## miaB, tRNA-2-methylthio-N(6)-dimethylallyladenosine synthase, Pseudomonas aeruginosa [Q51470]

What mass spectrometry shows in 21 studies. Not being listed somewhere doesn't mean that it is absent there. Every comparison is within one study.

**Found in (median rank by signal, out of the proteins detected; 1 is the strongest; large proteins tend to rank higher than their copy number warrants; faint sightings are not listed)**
cultured cells (Pseudomonas aeruginosa with Pseudomonas phage WCHPA-P1) — no. 520 of 3400 (1 study)
cultured cells (Pseudomonas aeruginosa with Pseudomonas phage phiKZ) — no. 560 of 3000 (2 studies, 440 to 670)
cultured cells — no. 900 of 2800 (17 studies, middle half 690 to 1400)
intracellular in epithelial cells (Pseudomonas aeruginosa with Homo sapiens) — no. 2600 of 4200 (1 study)

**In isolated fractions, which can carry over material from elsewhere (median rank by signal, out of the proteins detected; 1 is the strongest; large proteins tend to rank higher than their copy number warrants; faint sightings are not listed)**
cultured cells, extracellular vesicles — no. 400 of 1800 (1 study)

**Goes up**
transition to carbon starvation (immediately after switch) vs 48 h nitrogen starvation [Pseudomonas aeruginosa UCBPP-PA14 cells in MOPS minimal medium]: 1.9× (n=4)
nutrient-replete growth vs 48 h nitrogen starvation [Pseudomonas aeruginosa UCBPP-PA14 cells in MOPS minimal medium]: 14× (n=4)

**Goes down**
10 µM calprotectin vs untreated [Pseudomonas aeruginosa PA14 cells grown in metal-replete chemically defined medium]: 1.7× (n=5)
10 h vs 1 h of growth [Pseudomonas aeruginosa PA14 liquid cultures]: 1.5× (n=4)